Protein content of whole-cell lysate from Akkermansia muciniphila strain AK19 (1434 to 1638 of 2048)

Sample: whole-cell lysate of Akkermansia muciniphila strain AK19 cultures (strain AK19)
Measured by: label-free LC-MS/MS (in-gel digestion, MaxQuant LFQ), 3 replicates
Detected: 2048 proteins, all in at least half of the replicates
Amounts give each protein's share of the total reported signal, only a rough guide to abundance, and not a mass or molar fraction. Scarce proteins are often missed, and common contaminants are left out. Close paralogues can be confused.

id	protein	abundance (ppm)	detected_in
WP_161994252.1	bifunctional oligoribonuclease/PAP phosphatase NrnA	39	3/3
WP_065529523.1	ATP-binding cassette domain-containing protein	39	3/3
WP_102722094.1	peptidase T	39	3/3
WP_022397772.1	LptF/LptG family permease	39	3/3
WP_232053426.1	peptide-methionine (R)-S-oxide reductase	39	3/3
WP_102721043.1	peptidylprolyl isomerase	39	3/3
WP_012420927.1	flavodoxin domain-containing protein	39	3/3
WP_128153812.1	HD domain-containing protein	39	3/3
WP_046437069.1	exosortase/archaeosortase family protein	38	3/3
WP_022397357.1	hypothetical protein	38	3/3
WP_102735014.1	dihydroorotase	38	3/3
WP_102734502.1	rRNA pseudouridine synthase	38	3/3
WP_161994117.1	DNA polymerase III subunit delta	38	3/3
WP_022198696.1	cell division protein FtsA	38	3/3
WP_022196976.1	3-phosphoshikimate 1-carboxyvinyltransferase	38	3/3
ligA	DNA ligase	38	3/3
WP_102733779.1	metallophosphoesterase	38	3/3
WP_102722220.1	DNA repair protein RecN	38	3/3
WP_094139213.1	lysophospholipid acyltransferase family protein	38	3/3
WP_102734200.1	DUF4340 domain-containing protein	38	3/3
WP_022198333.1	tRNA (guanosine(46)-N7)-methyltransferase TrmB	38	3/3
WP_240454312.1	DedA family protein	37	3/3
WP_087393658.1	glycosyltransferase	37	3/3
WP_094139499.1	hypothetical protein	37	3/3
WP_128153525.1	hypothetical protein	37	3/3
WP_240454328.1	pyridoxal phosphate-dependent aminotransferase	37	3/3
WP_102734328.1	hypothetical protein	37	3/3
WP_022397740.1	ABC transporter ATP-binding protein	37	2/3
WP_128153690.1	protein kinase	37	3/3
WP_128153760.1	hypothetical protein	37	3/3
WP_102721866.1	sigma-54 dependent transcriptional regulator	37	3/3
WP_022396999.1	hypothetical protein	37	3/3
WP_161994241.1	M60 family metallopeptidase	37	3/3
WP_180970912.1	hypothetical protein	37	3/3
WP_102734226.1	DNA methyltransferase	37	3/3
WP_022398064.1	GTPase domain-containing protein	37	3/3
WP_123044147.1	tetratricopeptide repeat protein	37	3/3
WP_128153490.1	hypothetical protein	36	3/3
WP_094139252.1	glutamate-5-semialdehyde dehydrogenase	36	3/3
WP_012419872.1	discoidin domain-containing protein	36	3/3
WP_094136860.1	hypothetical protein	36	3/3
WP_102734203.1	hypothetical protein	36	3/3
WP_094140333.1	Nif3-like dinuclear metal center hexameric protein	36	3/3
WP_128153504.1	hypothetical protein	36	3/3
WP_022398327.1	dTMP kinase	36	3/3
WP_102721236.1	hypothetical protein	36	3/3
WP_102734870.1	DUF308 domain-containing protein	36	3/3
WP_022396892.1	hypothetical protein	36	3/3
WP_022197188.1	ubiquinone/menaquinone biosynthesis methyltransferase	36	3/3
WP_102722717.1	EF-hand domain-containing protein	36	3/3
WP_128153934.1	hypothetical protein	36	3/3
WP_102735018.1	dTDP-glucose 4,6-dehydratase	35	3/3
WP_022397359.1	carbohydrate porin	35	3/3
WP_022198171.1	TatD family hydrolase	35	3/3
WP_102734236.1	NUDIX hydrolase	35	3/3
WP_046437073.1	imidazole glycerol phosphate synthase subunit HisH	35	3/3
WP_022396388.1	sugar O-acetyltransferase	35	2/3
WP_161994107.1	glycosyltransferase family 4 protein	35	3/3
WP_102734837.1	hypothetical protein	35	3/3
WP_157738248.1	L,D-transpeptidase family protein	35	2/3
WP_102721706.1	AI-2E family transporter	35	3/3
WP_022398069.1	phosphoenolpyruvate--protein phosphotransferase	34	3/3
WP_022197656.1	L,D-transpeptidase	34	3/3
WP_128153716.1	glucose-1-phosphate thymidylyltransferase RfbA	34	3/3
WP_102721909.1	TetR family transcriptional regulator	34	3/3
WP_232051425.1	DNA translocase FtsK 4TM domain-containing protein	34	3/3
WP_094139784.1	SUMF1/EgtB/PvdO family nonheme iron enzyme	34	3/3
WP_102735024.1	UDP-N-acetylmuramate--L-alanine ligase	34	3/3
WP_238623583.1	histidinol-phosphatase HisJ family protein	34	3/3
WP_022397248.1	anthranilate phosphoribosyltransferase	34	3/3
WP_094140251.1	ROK family protein	34	3/3
WP_232051449.1	alkaline phosphatase family protein	34	3/3
WP_180970933.1	amidohydrolase	34	3/3
WP_022396154.1	HAD hydrolase-like protein	34	3/3
WP_102722288.1	methionine synthase	34	3/3
WP_102732594.1	hypothetical protein	34	2/3
WP_232051424.1	lipid-A-disaccharide synthase	34	3/3
WP_022396152.1	phytoene/squalene synthase family protein	33	3/3
WP_232051397.1	hydrogenase nickel incorporation protein HypB	33	3/3
WP_102733082.1	hypothetical protein	33	3/3
WP_102734515.1	HAD family hydrolase	33	3/3
WP_180970934.1	TIM barrel protein	33	3/3
WP_102721986.1	TlyA family RNA methyltransferase	33	3/3
WP_022397653.1	flavin reductase	33	2/3
WP_102734553.1	dihydrolipoyllysine-residue succinyltransferase	33	3/3
WP_012421083.1	hypothetical protein	32	3/3
Amuc_0430	CinA-like protein	32	3/3
WP_102733763.1	hypothetical protein	32	3/3
WP_102722810.1	inorganic phosphate transporter	32	3/3
WP_022198810.1	carboxynorspermidine decarboxylase	32	3/3
WP_102734472.1	phosphodiesterase YaeI	32	3/3
WP_102722590.1	excinuclease ABC subunit UvrA	32	3/3
WP_046435710.1	His-Xaa-Ser system radical SAM maturase HxsB	31	3/3
WP_012420114.1	hypothetical protein	31	3/3
plsX	Phosphate acyltransferase	31	3/3
WP_146017915.1	hypothetical protein	31	3/3
WP_157759236.1	SDR family oxidoreductase	31	2/3
WP_102734593.1	exo-alpha-sialidase	31	3/3
WP_102722650.1	M23 family metallopeptidase	31	3/3
WP_022198796.1	lysophospholipid acyltransferase family protein	31	3/3
WP_232051409.1	Lrp/AsnC family transcriptional regulator	31	3/3
WP_102734199.1	alpha-L-fucosidase	31	3/3
WP_240454351.1	glutamate-5-semialdehyde dehydrogenase	31	3/3
WP_146018247.1	transglutaminase-like domain-containing protein	31	3/3
WP_102734746.1	NAD-dependent epimerase/dehydratase family protein	31	3/3
WP_161994177.1	alpha-N-acetylglucosaminidase	31	3/3
WP_094140487.1	WecB/TagA/CpsF family glycosyltransferase	31	3/3
WP_102734653.1	dihydrofolate reductase	31	3/3
WP_232051428.1	hydrogenase small subunit	31	3/3
WP_012419369.1	sigma-54 dependent transcriptional regulator	30	3/3
WP_161994093.1	ankyrin repeat domain-containing protein	30	3/3
WP_102734315.1	N-acetylmuramoyl-L-alanine amidase	30	3/3
WP_094139787.1	hypothetical protein	30	3/3
WP_102733464.1	beta-N-acetylhexosaminidase	30	3/3
WP_128153811.1	hypothetical protein	30	3/3
WP_012419179.1	PDZ domain-containing protein	30	3/3
WP_046436151.1	agmatine deiminase family protein	30	3/3
WP_046437896.1	AAA family ATPase	30	3/3
WP_102722645.1	hypothetical protein	30	3/3
WP_172621297.1	AAA family ATPase	30	3/3
WP_180971131.1	bifunctional hydroxymethylpyrimidine kinase/phosphomethylpyrimidine kinase	30	3/3
WP_102734627.1	tetratricopeptide repeat protein	30	3/3
WP_161994201.1	transglycosylase domain-containing protein	30	3/3
WP_102734066.1	cytochrome c biogenesis protein CcsA	30	3/3
WP_102721718.1	ApaG domain	30	3/3
WP_102722012.1	ATP-binding cassette domain-containing protein	30	3/3
WP_012419165.1	efflux transporter outer membrane subunit	30	3/3
WP_022197564.1	Amuc_1434 family mucin 2-degrading aspartic protease	29	3/3
WP_094139288.1	phosphopantothenoylcysteine decarboxylase	29	3/3
WP_102734771.1	AI-2E family transporter	29	3/3
WP_102722546.1	NADH-quinone oxidoreductase subunit N	29	3/3
WP_022396034.1	aminopeptidase	29	3/3
WP_102732151.1	family 10 glycosylhydrolase	29	3/3
WP_161994106.1	glycosyltransferase family 4 protein	29	3/3
WP_102738417.1	MerR family DNA-binding transcriptional regulator	29	3/3
WP_012420421.1	efflux RND transporter periplasmic adaptor subunit	29	3/3
WP_102734598.1	hypothetical protein	29	3/3
WP_102722727.1	SpoIIE family protein phosphatase	29	3/3
WP_102721360.1	tRNA cyclic N6-threonylcarbamoyladenosine(37) synthase TcdA	29	3/3
WP_022198246.1	DUF5655 domain-containing protein	29	3/3
WP_022198259.1	biopolymer transporter ExbD	29	2/3
WP_102734516.1	LptF/LptG family permease	29	2/3
WP_102734128.1	NADPH-dependent assimilatory sulfite reductase hemoprotein subunit	29	3/3
WP_012419160.1	NUDIX domain-containing protein	29	3/3
WP_022198183.1	bifunctional helix-turn-helix transcriptional regulator/GNAT family N-acetyltransferase	29	3/3
WP_128153404.1	hypothetical protein	28	3/3
WP_102734839.1	hypothetical protein	28	3/3
WP_102736294.1	redoxin domain-containing protein	28	3/3
WP_102732892.1	YidE/YbjL duplication	28	3/3
WP_046437910.1	hypothetical protein	28	3/3
WP_102734615.1	sugar phosphate nucleotidyltransferase	28	3/3
WP_102722550.1	family 10 glycosylhydrolase	28	3/3
WP_180970952.1	anthranilate synthase component I family protein	28	3/3
WP_022198845.1	tryptophan synthase subunit beta	28	3/3
WP_102734930.1	CBS domain-containing protein	28	3/3
WP_012420527.1	SLC13 family permease	28	3/3
WP_102732150.1	nickel pincer cofactor biosynthesis protein LarB	27	3/3
WP_102734166.1	NAD(P)H-hydrate dehydratase	27	3/3
WP_102735022.1	DUF6371 domain-containing protein	27	3/3
WP_046434662.1	TIM barrel protein	27	3/3
WP_128153552.1	hypothetical protein	27	3/3
WP_102721680.1	radical SAM protein	27	3/3
WP_012420419.1	ABC transporter permease	27	3/3
WP_094139644.1	CatA-like O-acetyltransferase	27	3/3
WP_128191250.1	hypothetical protein	27	3/3
WP_094139432.1	hypothetical protein	27	3/3
WP_102722582.1	16S rRNA (uracil(1498)-N(3))-methyltransferase	27	2/3
WP_146018203.1	hypothetical protein	27	3/3
WP_031931506.1	hypothetical protein	27	3/3
WP_102734611.1	7-cyano-7-deazaguanine synthase QueC	26	3/3
WP_022397119.1	class I SAM-dependent rRNA methyltransferase	26	3/3
WP_102732383.1	hypothetical protein	26	3/3
WP_102734167.1	DNA repair protein RadC	26	3/3
WP_102722026.1	DUF5110 domain-containing protein	26	3/3
WP_022395948.1	cysteine desulfurase	26	3/3
WP_102721302.1	response regulator	26	2/3
WP_102722055.1	hypothetical protein	26	2/3
WP_128153820.1	PEP-CTERM sorting domain-containing protein	26	3/3
mutL	DNA mismatch repair protein MutL	26	3/3
WP_102734294.1	SPFH domain-containing protein	26	3/3
WP_102734460.1	carbamoyl-phosphate synthase large subunit	26	3/3
WP_162000380.1	trypsin-like peptidase domain-containing protein	26	3/3
WP_012419368.1	ATP-binding protein	26	3/3
WP_153816450.1	hypothetical protein	26	3/3
WP_102722204.1	YidE/YbjL duplication	26	3/3
WP_102734888.1	serine/threonine protein kinase	26	3/3
WP_102733589.1	hypothetical protein	26	3/3
glaA	Alpha-1,3-galactosidase A	26	3/3
WP_128153929.1	HlyD family efflux transporter periplasmic adaptor subunit	26	3/3
WP_102733515.1	NADH-quinone oxidoreductase subunit M	25	3/3
WP_022197919.1	lipoyl synthase	25	3/3
WP_180970950.1	hypothetical protein	25	3/3
WP_180971818.1	N-acetylmuramoyl-L-alanine amidase	25	3/3
WP_102734741.1	single-stranded-DNA-specific exonuclease RecJ	25	3/3
WP_022397654.1	ribonuclease III	25	2/3
WP_102721507.1	SAM-dependent methyltransferase	25	3/3
WP_022396925.1	hypothetical protein	25	2/3
WP_022197787.1	glycosyltransferase family 8 protein	25	3/3
WP_094139351.1	phosphoribosylformimino-5-aminoimidazole carboxamide ribotide isomerase	25	3/3
WP_022197671.1	DUF58 domain-containing protein	25	3/3
WP_022198735.1	ribonuclease H-like domain-containing protein	25	3/3
WP_102721541.1	ATP-dependent helicase	25	3/3
WP_087393553.1	hypothetical protein	24	3/3
WP_102734783.1	peptidylprolyl isomerase	24	3/3
WP_102734108.1	hypothetical protein	24	3/3